MRPS6, Small ribosomal subunit protein bS6m in Homo sapiens (entries 1 to 207 of 621)

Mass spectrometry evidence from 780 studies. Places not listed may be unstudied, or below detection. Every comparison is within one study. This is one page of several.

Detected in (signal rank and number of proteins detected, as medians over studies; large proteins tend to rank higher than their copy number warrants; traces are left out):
glioblastoma primary cells | rank 510 of 3200 (1 study)
LS174T cells | rank 750 of 6000 (1 study)
Merkel cell carcinoma xenograft tumor (Homo sapiens with Mus musculus) | rank 1200 of 11000 (1 study)
H460 cells | rank 1100 of 6500 (1 study)
head and neck squamous cell carcinoma tumor | rank 1300 of 9200 (1 study)
SK-MEL-2 cells | rank 1200 of 6600 (1 study)
proximal tubular epithelial cells | rank 1200 of 6400 (1 study)
mobilized peripheral blood CD34+ cells | rank 1400 of 8300 (1 study)
CHME3 cells | rank 970 of 3800 (1 study)
A431 cells | rank 1400 of 7900 (3 studies, 1100 to 1900)
leukemic stem/progenitor cells | rank 1500 of 7800 (1 study)
colon goblet cells | rank 1400 of 6800 (1 study)
HD-MB03 cells | rank 1100 of 4300 (2 studies, 610 to 1600)
myocardium | rank 890 of 2800 (1 study)
rectal cancer | rank 1100 of 4000 (1 study)
N/TERT-1 keratinocytes | rank 1500 of 6900 (1 study)
telencephalic organoids | rank 1400 of 5900 (1 study)
colon organoids | rank 1600 of 7500 (1 study)
neural progenitor cells | rank 1600 of 7300 (3 studies, 1500 to 1900)
hippocampus | rank 1400 of 5300 (1 study)
MD55A3 cells | rank 1600 of 7700 (1 study)
LP-1 cells | rank 1700 of 8100 (1 study)
BLM cells | rank 1700 of 7700 (1 study)
NCI-H1975 cells | rank 1700 of 7900 (1 study)
neural stem cells | rank 1800 of 8400 (2 studies, 1400 to 2100)
stem cell-derived islets | rank 1300 of 4700 (1 study)
A2780 cells | rank 1500 of 6100 (4 studies, 1100 to 1700)
valve interstitial cells | rank 1700 of 7600 (1 study)
HEK293 Flp-In cells | rank 1800 of 8400 (1 study)
SK-MEL-147 cells | rank 1700 of 8000 (1 study)
SEM cells | rank 1800 of 8100 (1 study)
Hs 578T cells | rank 1500 of 5800 (1 study)
jejunal enteroids | rank 1600 of 6700 (1 study)
SW480 cells | rank 1600 of 6700 (8 studies, middle half 1100 to 2100)
OV231 cells | rank 1700 of 7200 (1 study)
pericytes (Homo sapiens with Severe acute respiratory syndrome coronavirus 2) | rank 1600 of 6500 (1 study)
jejunal enterocytes | rank 1600 of 6200 (1 study)
neurons | rank 1500 of 5800 (1 study)
occipital artery | rank 1300 of 4200 (1 study)
prostate cancer cells | rank 1900 of 8400 (2 studies, 1800 to 1900)
double-positive cells | rank 1600 of 5800 (1 study)
NCI-H660 cells | rank 2000 of 9500 (1 study)
interventricular septum | rank 1500 of 5400 (1 study)
RH36 cells | rank 1300 of 4300 (1 study)
lymphoma cell lines | rank 2000 of 9100 (1 study)
temporal artery | rank 1300 of 4200 (1 study)
Huh7 xenograft tumor (Homo sapiens with Mus musculus) | rank 1400 of 4400 (1 study)
pericytes (Homo sapiens with Human immunodeficiency virus 1 with Severe acute respiratory syndrome coronavirus 2) | rank 1700 of 6500 (1 study)
intestine | rank 1100 of 2600 (1 study)
right atrium | rank 1500 of 5200 (2 studies, 1400 to 1700)
BeWo b30 cells | rank 1300 of 4000 (1 study)
KM12SM cells | rank 1700 of 6700 (1 study)
H1299 cells | rank 1800 of 7300 (3 studies, 1400 to 3000)
VL-17A cells | rank 1700 of 6100 (1 study)
CD4+ T cells | rank 1900 of 7700 (2 studies, 1400 to 2500)
EBC-1 cells | rank 1500 of 5000 (2 studies, 1400 to 1600)
Huh7 cells | rank 1800 of 7300 (10 studies, middle half 1500 to 3000)
KM12C cells | rank 1800 of 6800 (1 study)
prostate tumor orthograft (Homo sapiens with Mus musculus) | rank 1200 of 3000 (1 study)
SW620 cells | rank 1800 of 6700 (4 studies, 1300 to 2300)
H441 cells | rank 1900 of 7700 (2 studies, 1700 to 2200)
HK-2 cells | rank 1500 of 4600 (2 studies, 1200 to 1900)
iPSC-derived macrophages | rank 1900 of 7200 (2 studies, 1200 to 2600)
PC-3 cells | rank 1900 of 6600 (8 studies, middle half 1700 to 2800)
aortic smooth muscle cells | rank 1700 of 5300 (1 study)
HEL cells | rank 1700 of 5500 (1 study)
trophectoderm-like cells | rank 2200 of 8600 (1 study)
OMM2.5 cells | rank 1300 of 3400 (1 study)
glioma stem cells | rank 2200 of 8500 (2 studies, 1700 to 2600)
SU-DIPGXIII cells | rank 1200 of 2600 (1 study)
HEK293 cells | rank 2000 of 7000 (34 studies, middle half 1600 to 2300)
left ventricle myocardium | rank 1300 of 2800 (1 study)
gastric cancer cell lines | rank 2100 of 7500 (1 study)
craniopharyngioma | rank 1700 of 5300 (1 study)
Panc-1 cells | rank 1900 of 6600 (5 studies, 1200 to 2400)
LNCaP cells | rank 1900 of 6400 (4 studies, 1400 to 3300)
HepG2 cells | rank 1900 of 6400 (18 studies, middle half 1300 to 2800)
CuFi-5 cells | rank 1500 of 3700 (1 study)
induced pluripotent stem cells | rank 2100 of 7700 (15 studies, middle half 1600 to 2400)
KCNR cells | rank 2300 of 8700 (1 study)
HSC-6 cells | rank 1400 of 3200 (1 study)
HepaRG cells | rank 1100 of 2200 (2 studies, 990 to 1300)
fibroblastic foci | rank 1300 of 2700 (1 study)
cholangiocytes | rank 2100 of 7500 (1 study)
Mast97 cells | rank 2300 of 8700 (1 study)
JHOC-5 cells | rank 2100 of 6900 (2 studies, 2000 to 2100)
K562 cells | rank 1900 of 6100 (17 studies, middle half 1700 to 2800)
SCC-25 cells | rank 1400 of 3300 (1 study)
pluripotent stem cells | rank 1900 of 5600 (1 study)
Flp-In 293 cells | rank 2200 of 7700 (1 study)
kidney tubules | rank 1800 of 5000 (1 study)
KM12 cells | rank 1900 of 5500 (2 studies, 1100 to 2600)
LNCaP AI cells | rank 2100 of 6700 (1 study)
A375 cells | rank 2000 of 6100 (11 studies, middle half 1900 to 2600)
bladder cancer cell lines | rank 1800 of 4900 (1 study)
A549 cells (Homo sapiens with Influenza A virus) | rank 2200 of 7100 (4 studies, 1900 to 3800)
OPM-2 cells | rank 2300 of 8100 (1 study)
KURAMOCHI cells | rank 1800 of 5100 (1 study)
pancreatic ductal adenocarcinoma xenograft (Homo sapiens with Mus musculus) | rank 1400 of 2800 (1 study)
IMR-90 cells | rank 2300 of 7500 (1 study)
SNU-C5 cells (Homo sapiens with Escherichia coli) | rank 2500 of 9100 (1 study)
MM.1S cells | rank 2000 of 5600 (8 studies, middle half 1800 to 2600)
jejunal mucosa | rank 2100 of 6400 (1 study)
CD4+ CAR-T cells | rank 1900 of 5100 (1 study)
amniotic fluid cells | rank 1400 of 2700 (1 study)
left atrium | rank 1900 of 5300 (1 study)
HEK293A cells | rank 1800 of 4400 (1 study)
Caco-2 cells | rank 1900 of 5200 (5 studies, 1700 to 2600)
OV81.2 cells | rank 2200 of 7200 (1 study)
SK-BR-3 cells | rank 2000 of 5600 (3 studies, 1900 to 2100)
A431/CCKBR cells | rank 1600 of 3500 (1 study)
MCF10A cells | rank 2100 of 6000 (8 studies, middle half 1300 to 2300)
T-REx-293 cells | rank 2200 of 7100 (2 studies, 1800 to 2700)
IGROV1 cells | rank 1900 of 5200 (1 study)
endothelial colony forming cells | rank 2400 of 8300 (1 study)
HAP1 cells | rank 2300 of 7100 (11 studies, middle half 2000 to 2800)
1321N1 cells | rank 2800 of 11000 (1 study)
SNU-C5 cells | rank 2400 of 8000 (1 study)
NIH:OVCAR-3 cells | rank 1900 of 4900 (1 study)
skin fibroblasts | rank 2300 of 7300 (2 studies, 2200 to 2500)
GSC456 glioblastoma stem cells | rank 2300 of 7000 (1 study)
GP2d cells | rank 2200 of 6200 (1 study)
QBI-293 cells | rank 2300 of 7000 (1 study)
KYSE-270 cells | rank 2500 of 8300 (1 study)
MAST109 cells | rank 2600 of 8700 (1 study)
Purkinje cells | rank 1600 of 3400 (1 study)
PEO1 cells | rank 2200 of 6300 (1 study)
pericytes | rank 2200 of 6500 (1 study)
hepatocyte spheroids | rank 1700 of 3700 (1 study)
LS180 cells | rank 2900 of 11000 (1 study)
iPSC-derived cardiac cells | rank 2300 of 6800 (1 study)
lung endothelial cells | rank 2600 of 8500 (1 study)
DAOY cells | rank 2100 of 5900 (2 studies, 1500 to 2800)
anterior lens capsule | rank 2100 of 5500 (1 study)
HT-29 cells | rank 2500 of 8300 (4 studies, 2400 to 3700)
Burkitt lymphoma tumor | rank 2000 of 4900 (1 study)
iPSC-derived cardiomyocytes | rank 2200 of 6100 (6 studies, 690 to 3300)
A549-ACE2 cells (Homo sapiens with Severe acute respiratory syndrome-related coronavirus) | rank 2100 of 5700 (1 study)
OVCAR-3 cells | rank 2600 of 8700 (2 studies, 2200 to 3100)
Hep3B2.1-7 cells | rank 2300 of 6600 (1 study)
RKO cells | rank 2400 of 7100 (4 studies, 1900 to 3800)
cultured cancer cells | rank 2600 of 8300 (1 study)
breast tumor | rank 2200 of 5800 (2 studies, 1900 to 2400)
SH-SY5Y cells | rank 2500 of 7500 (11 studies, middle half 1900 to 2600)
VCaP cells | rank 2200 of 6300 (2 studies, 2100 to 2400)
DLD-1 cells | rank 2300 of 6600 (5 studies, 2100 to 2800)
BE(2)-C cells | rank 2500 of 7400 (1 study)
T-ALL cells | rank 2500 of 7500 (1 study)
SGBS preadipocytes | rank 1500 of 2600 (1 study)
2-cell embryo | rank 2200 of 6100 (1 study)
A549 cells (Homo sapiens with Human adenovirus C serotype 5) | rank 2100 of 5600 (1 study)
pancreatic cancer cells | rank 2300 of 6300 (3 studies, 1400 to 4000)
HCT116 cells | rank 2200 of 6000 (21 studies, middle half 2000 to 2400)
bone marrow plasma cells | rank 2000 of 4900 (2 studies, 1200 to 2800)
induced hepatocytes | rank 2200 of 5900 (1 study)
143B cells | rank 1900 of 4500 (1 study)
MIA PaCa-2 cells | rank 2200 of 6100 (9 studies, middle half 1700 to 3000)
OVSAHO cells | rank 2000 of 5000 (1 study)
cancer cell lines | rank 2400 of 6900 (2 studies, 2300 to 2500)
OE33 cells | rank 2100 of 5500 (1 study)
SUM159PT cells | rank 2200 of 5600 (5 studies, 1000 to 3400)
Huh7 cells (Homo sapiens with SARS coronavirus) | rank 2300 of 6500 (1 study)
microglia | rank 2500 of 7200 (1 study)
HL-60 cells | rank 2200 of 5700 (3 studies, 1700 to 3600)
LPS141 cells | rank 2400 of 6600 (1 study)
low-grade serous ovarian carcinoma cell lines | rank 2200 of 5500 (1 study)
pancreatic islets | rank 2400 of 6900 (1 study)
OMM2.3 cells | rank 1700 of 3300 (1 study)
HEK293T cells | rank 2200 of 5800 (33 studies, middle half 1500 to 2600)
SaOS-2 cells | rank 2200 of 5400 (2 studies, 1200 to 3100)
cultured breast cell line | rank 2500 of 6900 (1 study)
MCF-7 cells | rank 2400 of 6400 (21 studies, middle half 1700 to 2700)
BT12 cells | rank 1400 of 2400 (1 study)
brain endothelial cells | rank 2700 of 8500 (1 study)
aortic endothelial cells | rank 2300 of 6100 (2 studies, 2100 to 2500)
RPE1 cells | rank 2000 of 4600 (3 studies, 1600 to 3000)
embryonic stem cells | rank 2500 of 7100 (6 studies, 1400 to 4400)
left ventricle | rank 2100 of 5000 (5 studies, 1600 to 3200)
OKF6/TERT1 cells | rank 1900 of 4100 (1 study)
HSMM-C3 cells | rank 1900 of 4100 (1 study)
lung tumor | rank 2500 of 6800 (2 studies, 2000 to 3000)
Expi293F cells | rank 1700 of 3400 (1 study)
astrocytes (Homo sapiens with Human immunodeficiency virus 1 with Severe acute respiratory syndrome coronavirus 2) | rank 2200 of 5600 (1 study)
AsPC-1 cells | rank 2200 of 5300 (2 studies, 2000 to 2400)
germinal vesicle oocytes | rank 2300 of 6000 (1 study)
kidney endothelial cells | rank 2800 of 8500 (1 study)
U251 cells | rank 2400 of 6600 (2 studies, 2200 to 2700)
BT-20 cells | rank 2300 of 6000 (2 studies, 2200 to 2400)
Ramos cells | rank 2400 of 6600 (3 studies, 2000 to 2700)
MEG-01 cells | rank 2600 of 7300 (2 studies, 1700 to 3500)
PSN1 cells | rank 2800 of 8900 (1 study)
Hs 766T cells | rank 1600 of 2700 (1 study)
cardiac organoids | rank 2200 of 5200 (2 studies, 1900 to 2500)
SD-1 cells | rank 2300 of 5700 (1 study)
ES-2 cells | rank 2100 of 4800 (1 study)
HMC3 cells | rank 2800 of 8100 (2 studies, 1800 to 3700)
U2OS cells | rank 2500 of 6500 (14 studies, middle half 1900 to 3100)
cardiac endothelial cells | rank 2800 of 8400 (1 study)
urothelial cells (Homo sapiens with BK polyomavirus) | rank 2700 of 7500 (1 study)
T24 cells | rank 2700 of 7700 (2 studies, 2600 to 2800)
heart | rank 1800 of 3500 (2 studies)
ChiPS4 cells | rank 1900 of 3900 (1 study)
KMS-34 cells | rank 2100 of 4700 (1 study)
urothelial cells | rank 2700 of 7500 (1 study)
transplanted colon organoids | rank 2100 of 4700 (1 study)
SW1463 cells | rank 2900 of 8600 (1 study)
limbal epithelial stem cells | rank 2000 of 4100 (1 study)